Title: Arabidopsis thaliana Peptide chain release factor PrfB1, chloroplastic (PRFB1)

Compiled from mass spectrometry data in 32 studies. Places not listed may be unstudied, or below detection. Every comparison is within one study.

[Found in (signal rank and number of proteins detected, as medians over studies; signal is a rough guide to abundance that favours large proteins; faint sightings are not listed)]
leaf  rank 1300 of 3100 (8 studies, middle half 1100 to 1700)
seedling  rank 1800 of 4800 (12 studies, middle half 1500 to 2100)
whole plant  rank 1900 of 4600 (4 studies, 1800 to 3500)
shoot  rank 2100 of 5200 (4 studies, 1200 to 4300)
leaf epidermis  rank 1900 of 3700 (1 study)
leaf epidermis (Arabidopsis thaliana with Fusarium graminearum)  rank 2200 of 3600 (1 study)
rosette  rank 2300 of 3800 (3 studies, 1200 to 2600)

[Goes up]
clpc1 mutant vs wild type — seedlings of Arabidopsis thaliana Col-0 — 1.7× (n=3)
24 h white light vs 0 h (etiolated) — whole seedlings of Arabidopsis thaliana Col-0 grown 3 days in the dark — 2.4× (n=3)
72 h white light vs 0 h (etiolated) — whole seedlings of Arabidopsis thaliana Col-0 grown 3 days in the dark — 2.8× (n=3)
96 h white light vs 0 h (etiolated) — whole seedlings of Arabidopsis thaliana Col-0 grown 3 days in the dark — 3× (n=3)

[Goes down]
simultaneous copper and iron deficiency vs control — rosette leaves of hydroponically grown Arabidopsis thaliana Col-0 plants — 1.8× (n=4)
lincomycin vs untreated, in Col-0 — 6-day-old Arabidopsis thaliana Col-0 seedlings — 2.3× (n=3)
nitrogen starvation vs control with nitrogen — Arabidopsis thaliana Col-0 plants — 2.5× (n=4)
nitrogen starvation vs control with nitrogen, in atg5 knockout — Arabidopsis thaliana plants — 5.4× (n=4)
nitrogen starvation vs control with nitrogen, in atg7 knockout — Arabidopsis thaliana plants — 5.1× (n=4)
nitrogen starvation vs control with nitrogen, in atg8 nine-gene mutant — Arabidopsis thaliana plants — 9.4× (n=4)